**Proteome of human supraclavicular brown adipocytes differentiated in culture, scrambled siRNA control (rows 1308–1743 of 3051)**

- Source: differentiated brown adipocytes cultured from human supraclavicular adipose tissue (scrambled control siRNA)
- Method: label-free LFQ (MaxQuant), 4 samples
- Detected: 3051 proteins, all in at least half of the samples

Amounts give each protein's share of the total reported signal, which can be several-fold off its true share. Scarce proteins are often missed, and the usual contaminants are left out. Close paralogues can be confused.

| rank | symbol | abundance (ppm) |
| --- | --- | --- |
| 1308 | PRKAG1 | 63 |
| 1309 | TUBA4A | 63 |
| 1310 | UBE2M | 63 |
| 1311 | PDCD5 | 63 |
| 1312 | GORASP2 | 62 |
| 1313 | GNG2 | 62 |
| 1314 | HMGN1 | 62 |
| 1315 | DDRGK1 | 62 |
| 1316 | DAB2 | 62 |
| 1317 | BAG2 | 62 |
| 1318 | PSMD4 | 62 |
| 1319 | NUDT21 | 62 |
| 1320 | RAB8A | 62 |
| 1321 | TMED9 | 62 |
| 1322 | PIR | 62 |
| 1323 | NUCB2 | 62 |
| 1324 | STAT5A | 62 |
| 1325 | SCAMP3 | 62 |
| 1326 | TGFBI | 62 |
| 1327 | SCRN2 | 61 |
| 1328 | DHCR7 | 61 |
| 1329 | IMPA1 | 61 |
| 1330 | APEH | 61 |
| 1331 | SNRPD3 | 61 |
| 1332 | PITPNB | 61 |
| 1333 | BAX | 61 |
| 1334 | SNU13 | 61 |
| 1335 | TMED2 | 61 |
| 1336 | NDUFA8 | 61 |
| 1337 | DOCK11 | 61 |
| 1338 | NENF | 60 |
| 1339 | DNPH1 | 60 |
| 1340 | SLC16A1 | 60 |
| 1341 | DNAJB11 | 60 |
| 1342 | SUMF2 | 60 |
| 1343 | TXNDC12 | 60 |
| 1344 | SPCS2 | 60 |
| 1345 | HNRNPUL1 | 59 |
| 1346 | CTSZ | 59 |
| 1347 | GPAM | 59 |
| 1348 | WASHC2C/WASHC2A | 59 |
| 1349 | PMPCA | 59 |
| 1350 | LAMTOR3 | 59 |
| 1351 | RPL38 | 58 |
| 1352 | PON2 | 58 |
| 1353 | NEDD8 | 58 |
| 1354 | NIPSNAP2 | 58 |
| 1355 | NUDC | 58 |
| 1356 | FKBP7 | 58 |
| 1357 | LGMN | 58 |
| 1358 | PNPO | 58 |
| 1359 | STK24 | 58 |
| 1360 | TSPO | 58 |
| 1361 | AP1M1 | 58 |
| 1362 | RAP1GDS1 | 58 |
| 1363 | DDX6 | 57 |
| 1364 | BTF3 | 57 |
| 1365 | EPDR1 | 57 |
| 1366 | TP53I11 | 57 |
| 1367 | TPP2 | 57 |
| 1368 | UBAP2L | 57 |
| 1369 | CKAP5 | 57 |
| 1370 | GMPPA | 57 |
| 1371 | AHCYL1/AHCYL2 | 57 |
| 1372 | PFDN6 | 57 |
| 1373 | CRKL | 56 |
| 1374 | TOLLIP | 56 |
| 1375 | KHDRBS1 | 56 |
| 1376 | AGFG1 | 56 |
| 1377 | DIABLO | 56 |
| 1378 | ERLIN1 | 56 |
| 1379 | TOMM22 | 55 |
| 1380 | HDGFL2 | 55 |
| 1381 | EIF3H | 55 |
| 1382 | GLS | 55 |
| 1383 | HNMT | 55 |
| 1384 | TMEM119 | 55 |
| 1385 | NDUFB11 | 54 |
| 1386 | ADAMTSL4 | 54 |
| 1387 | SWAP70 | 54 |
| 1388 | FECH | 54 |
| 1389 | LMOD1 | 54 |
| 1390 | NDUFB4 | 54 |
| 1391 | SRSF7 | 54 |
| 1392 | SEC23IP | 54 |
| 1393 | SEC24D | 54 |
| 1394 | CSNK2A1/CSNK2A3 | 54 |
| 1395 | PRPF19 | 53 |
| 1396 | PRPF8 | 53 |
| 1397 | RAB18 | 53 |
| 1398 | NDUFV3 | 53 |
| 1399 | CUL4B | 53 |
| 1400 | INTS13 | 53 |
| 1401 | PNP | 53 |
| 1402 | UCHL3 | 53 |
| 1403 | RRAGC/RRAGD | 52 |
| 1404 | CAPRIN1 | 52 |
| 1405 | PLOD2 | 52 |
| 1406 | ALYREF | 52 |
| 1407 | STXBP1 | 52 |
| 1408 | OPLAH | 52 |
| 1409 | STAT6 | 52 |
| 1410 | PRMT5 | 52 |
| 1411 | MYL9 | 52 |
| 1412 | ELOB | 52 |
| 1413 | SUGT1 | 52 |
| 1414 | TNS2 | 52 |
| 1415 | MFF | 52 |
| 1416 | BCKDHA | 52 |
| 1417 | MAT2B | 52 |
| 1418 | EGFR | 51 |
| 1419 | OCIAD1 | 51 |
| 1420 | SRP9 | 51 |
| 1421 | PARP4 | 51 |
| 1422 | REXO2 | 51 |
| 1423 | RBM3 | 51 |
| 1424 | SNRPA | 51 |
| 1425 | CHMP4B | 51 |
| 1426 | MYBBP1A | 51 |
| 1427 | FSTL1 | 51 |
| 1428 | IAH1 | 51 |
| 1429 | HAGH | 51 |
| 1430 | CBX3 | 50 |
| 1431 | COPS3 | 50 |
| 1432 | PRMT1 | 50 |
| 1433 | SF3A1 | 50 |
| 1434 | ACO1 | 50 |
| 1435 | CACYBP | 50 |
| 1436 | FUBP3 | 50 |
| 1437 | NFU1 | 50 |
| 1438 | AAMDC | 50 |
| 1439 | EFTUD2 | 49 |
| 1440 | UMPS | 49 |
| 1441 | NPTN | 49 |
| 1442 | ATP13A1 | 49 |
| 1443 | OAT | 49 |
| 1444 | PURB | 49 |
| 1445 | RPE | 49 |
| 1446 | DCTN3 | 49 |
| 1447 | SRRT | 49 |
| 1448 | STIM1 | 49 |
| 1449 | VTI1B | 48 |
| 1450 | ARL3 | 48 |
| 1451 | ELOVL5 | 48 |
| 1452 | ACP2 | 48 |
| 1453 | PIN1 | 48 |
| 1454 | HERC4 | 48 |
| 1455 | S100B | 48 |
| 1456 | SPCS3 | 48 |
| 1457 | VAMP3 | 48 |
| 1458 | NID1 | 48 |
| 1459 | VWA8 | 48 |
| 1460 | EPS8 | 47 |
| 1461 | NAE1 | 47 |
| 1462 | ADSS2 | 47 |
| 1463 | HPRT1 | 47 |
| 1464 | COL5A1 | 47 |
| 1465 | EMC1 | 47 |
| 1466 | STMN1 | 47 |
| 1467 | RAB23 | 47 |
| 1468 | RDH5 | 47 |
| 1469 | L3HYPDH | 47 |
| 1470 | RBM14 | 47 |
| 1471 | ARF6 | 47 |
| 1472 | STT3B | 47 |
| 1473 | HSPA12A | 47 |
| 1474 | TCIRG1 | 46 |
| 1475 | ACTR1B | 46 |
| 1476 | MAPK3 | 46 |
| 1477 | QKI | 46 |
| 1478 | PLOD3 | 46 |
| 1479 | MYO6 | 46 |
| 1480 | SLC39A7 | 46 |
| 1481 | LAMA4 | 46 |
| 1482 | USP9X/USP9Y | 46 |
| 1483 | DNAJC3 | 46 |
| 1484 | RPL36AL | 46 |
| 1485 | DYNC1LI1 | 45 |
| 1486 | SNRNP70 | 45 |
| 1487 | COMMD3 | 45 |
| 1488 | CLU | 45 |
| 1489 | SARNP | 45 |
| 1490 | DUT | 45 |
| 1491 | FAP | 45 |
| 1492 | RPL32 | 45 |
| 1493 | CES2 | 45 |
| 1494 | RAD23A | 45 |
| 1495 | RIDA | 45 |
| 1496 | LTBP2 | 45 |
| 1497 | IFI16 | 45 |
| 1498 | IDH3B | 44 |
| 1499 | TIPRL | 44 |
| 1500 | CYRIB | 44 |
| 1501 | RPL36 | 44 |
| 1502 | THBS1 | 44 |
| 1503 | NDUFS4 | 44 |
| 1504 | SLIRP | 44 |
| 1505 | BLMH | 44 |
| 1506 | PMVK | 44 |
| 1507 | CHP1 | 44 |
| 1508 | PEF1 | 44 |
| 1509 | SNX5 | 44 |
| 1510 | RAB5B | 44 |
| 1511 | KPNA1 | 44 |
| 1512 | TRIOBP | 44 |
| 1513 | CRABP2 | 44 |
| 1514 | AIMP1 | 44 |
| 1515 | C11orf54 | 43 |
| 1516 | PSME3 | 43 |
| 1517 | SPR | 43 |
| 1518 | EZR | 43 |
| 1519 | EIF4A3 | 43 |
| 1520 | GSPT1 | 43 |
| 1521 | HACD3 | 43 |
| 1522 | MPI | 43 |
| 1523 | FAM3C | 43 |
| 1524 | CST3 | 42 |
| 1525 | PML | 42 |
| 1526 | MAP2K2 | 42 |
| 1527 | EXOC4 | 42 |
| 1528 | ACP1 | 42 |
| 1529 | AIP | 42 |
| 1530 | MCTS1 | 42 |
| 1531 | DNAJB1 | 42 |
| 1532 | VASP | 42 |
| 1533 | ACBD3 | 42 |
| 1534 | GGCT | 42 |
| 1535 | CAPN5 | 42 |
| 1536 | BID | 42 |
| 1537 | PDK1 | 42 |
| 1538 | OSBP | 42 |
| 1539 | ELAVL1 | 42 |
| 1540 | RECK | 42 |
| 1541 | SCPEP1 | 42 |
| 1542 | NOTCH2 | 42 |
| 1543 | RHOG | 42 |
| 1544 | COX7A1 | 42 |
| 1545 | LSM8 | 42 |
| 1546 | SEL1L | 41 |
| 1547 | COQ9 | 41 |
| 1548 | NDUFA7 | 41 |
| 1549 | RSL1D1 | 41 |
| 1550 | MELTF | 41 |
| 1551 | SKIC3 | 41 |
| 1552 | TOR1AIP2 | 41 |
| 1553 | VPS25 | 41 |
| 1554 | ATP6V1H | 41 |
| 1555 | MMAB | 41 |
| 1556 | BPNT1 | 41 |
| 1557 | RALY | 41 |
| 1558 | SH3GL1 | 41 |
| 1559 | FAF2 | 41 |
| 1560 | MIA3 | 41 |
| 1561 | PLIN2 | 41 |
| 1562 | GTF2I | 41 |
| 1563 | TBCB | 40 |
| 1564 | NPC1 | 40 |
| 1565 | PLXNB2 | 40 |
| 1566 | LACTB | 40 |
| 1567 | SCO2 | 40 |
| 1568 | NECAP2 | 40 |
| 1569 | HLA-B | 40 |
| 1570 | THSD4 | 40 |
| 1571 | TUBG2/TUBG1 | 40 |
| 1572 | UBR4 | 40 |
| 1573 | CDK5RAP3 | 40 |
| 1574 | SNX12 | 40 |
| 1575 | PPME1 | 40 |
| 1576 | MGLL | 40 |
| 1577 | NRDC | 39 |
| 1578 | CAB39 | 39 |
| 1579 | TMOD3 | 39 |
| 1580 | DAG1 | 39 |
| 1581 | CTBP1 | 39 |
| 1582 | UQCR10 | 39 |
| 1583 | PLPP1 | 39 |
| 1584 | NDUFA12 | 39 |
| 1585 | BOLA2 | 39 |
| 1586 | PPM1A | 39 |
| 1587 | PRNP | 39 |
| 1588 | PSPC1 | 39 |
| 1589 | PLAA | 39 |
| 1590 | YKT6 | 39 |
| 1591 | ATP6V1G1 | 39 |
| 1592 | SRP54 | 39 |
| 1593 | SEC63 | 38 |
| 1594 | PLXND1 | 38 |
| 1595 | C8orf82 | 38 |
| 1596 | CDV3 | 38 |
| 1597 | PABPC4 | 38 |
| 1598 | CNRIP1 | 38 |
| 1599 | INF2 | 38 |
| 1600 | PMM2 | 38 |
| 1601 | TSFM | 38 |
| 1602 | CLINT1 | 38 |
| 1603 | LMCD1 | 38 |
| 1604 | VAC14 | 38 |
| 1605 | TIMM8B | 38 |
| 1606 | FXR1 | 38 |
| 1607 | TRNT1 | 38 |
| 1608 | ECE1 | 38 |
| 1609 | BCAT1 | 38 |
| 1610 | GPS1 | 38 |
| 1611 | ENDOD1 | 38 |
| 1612 | DCN | 38 |
| 1613 | PARP1 | 37 |
| 1614 | BLVRA | 37 |
| 1615 | RAB35 | 37 |
| 1616 | TBCD | 37 |
| 1617 | GNAI3 | 37 |
| 1618 | EIF6 | 37 |
| 1619 | FNTA | 37 |
| 1620 | PAPSS2 | 37 |
| 1621 | SNRPD1 | 37 |
| 1622 | PPP5C | 37 |
| 1623 | EIF3J | 37 |
| 1624 | RPL21 | 37 |
| 1625 | CD99L2 | 37 |
| 1626 | MRPL4 | 37 |
| 1627 | PSMD9 | 37 |
| 1628 | H1-10 | 37 |
| 1629 | TMPO | 37 |
| 1630 | AGPS | 37 |
| 1631 | DNASE2 | 37 |
| 1632 | LSM2 | 37 |
| 1633 | NDUFS8 | 37 |
| 1634 | TMX2 | 37 |
| 1635 | EIF3K | 37 |
| 1636 | ANO10 | 37 |
| 1637 | DDX19B/DDX19A | 37 |
| 1638 | CD151 | 37 |
| 1639 | RAB21 | 37 |
| 1640 | TMEM11 | 37 |
| 1641 | LNPK | 37 |
| 1642 | SETD7 | 37 |
| 1643 | ACSL3 | 36 |
| 1644 | EIF1AX/EIF1AY | 36 |
| 1645 | NRBP1 | 36 |
| 1646 | ENPP1 | 36 |
| 1647 | CKMT2 | 36 |
| 1648 | MAP2K1 | 36 |
| 1649 | MRPL37 | 36 |
| 1650 | NDUFB3 | 36 |
| 1651 | RBM39 | 36 |
| 1652 | SLK | 36 |
| 1653 | SQSTM1 | 36 |
| 1654 | FKBP4 | 36 |
| 1655 | NCLN | 36 |
| 1656 | HGS | 36 |
| 1657 | GCLM | 36 |
| 1658 | CUL3 | 36 |
| 1659 | IDH3G | 36 |
| 1660 | TUBA1C | 36 |
| 1661 | PRKAA1 | 36 |
| 1662 | GMFB | 36 |
| 1663 | VPS45 | 36 |
| 1664 | DARS2 | 36 |
| 1665 | MPZL1 | 35 |
| 1666 | DNAJC13 | 35 |
| 1667 | UBQLN1 | 35 |
| 1668 | SEC24C | 35 |
| 1669 | IST1 | 35 |
| 1670 | CHD4 | 35 |
| 1671 | APPL1 | 35 |
| 1672 | PACSIN2 | 35 |
| 1673 | LPCAT3 | 35 |
| 1674 | SKIC8 | 35 |
| 1675 | GALNT2 | 35 |
| 1676 | SF3A3 | 35 |
| 1677 | METAP2 | 35 |
| 1678 | UBA3 | 35 |
| 1679 | VKORC1L1 | 35 |
| 1680 | EBP | 34 |
| 1681 | MICOS13 | 34 |
| 1682 | SACM1L | 34 |
| 1683 | LACTB2 | 34 |
| 1684 | LEMD2 | 34 |
| 1685 | YES1 | 34 |
| 1686 | DTYMK | 34 |
| 1687 | GLG1 | 34 |
| 1688 | NDUFB5 | 34 |
| 1689 | PI4KA | 34 |
| 1690 | ABI1 | 34 |
| 1691 | TXNL1 | 34 |
| 1692 | SNRPA1 | 34 |
| 1693 | SNAP23 | 34 |
| 1694 | SLC16A7 | 34 |
| 1695 | STXBP3 | 34 |
| 1696 | MRPS23 | 34 |
| 1697 | SEPTIN8 | 34 |
| 1698 | FLII | 34 |
| 1699 | APOOL | 34 |
| 1700 | GRPEL1 | 34 |
| 1701 | HTRA2 | 33 |
| 1702 | COPS8 | 33 |
| 1703 | TM9SF3 | 33 |
| 1704 | SRP72 | 33 |
| 1705 | TMCO1 | 33 |
| 1706 | HIGD2A | 33 |
| 1707 | BPHL | 33 |
| 1708 | RBM8A | 33 |
| 1709 | MPDU1 | 33 |
| 1710 | STAT2 | 33 |
| 1711 | CSNK2B | 33 |
| 1712 | EIF4E | 33 |
| 1713 | NHLRC2 | 33 |
| 1714 | SPTLC1 | 33 |
| 1715 | CARMIL1 | 33 |
| 1716 | PYCARD | 33 |
| 1717 | MXRA8 | 33 |
| 1718 | AIFM2 | 33 |
| 1719 | DNAJC5 | 33 |
| 1720 | GUSB | 33 |
| 1721 | PCBD1 | 33 |
| 1722 | NFKB1 | 33 |
| 1723 | SLC35A4 | 33 |
| 1724 | LTBP1 | 32 |
| 1725 | RAB8B | 32 |
| 1726 | UBE2V2 | 32 |
| 1727 | SIAE | 32 |
| 1728 | DGKA | 32 |
| 1729 | OPTN | 32 |
| 1730 | XPOT | 32 |
| 1731 | ACIN1 | 32 |
| 1732 | PPP2R5D | 32 |
| 1733 | VKORC1 | 32 |
| 1734 | GPC1 | 32 |
| 1735 | PTRHD1 | 31 |
| 1736 | ARMT1 | 31 |
| 1737 | LAMTOR2 | 31 |
| 1738 | TGOLN2 | 31 |
| 1739 | MTX1 | 31 |
| 1740 | VAMP5 | 31 |
| 1741 | NAXD | 31 |
| 1742 | SUPT16H | 31 |
| 1743 | NDUFB1 | 31 |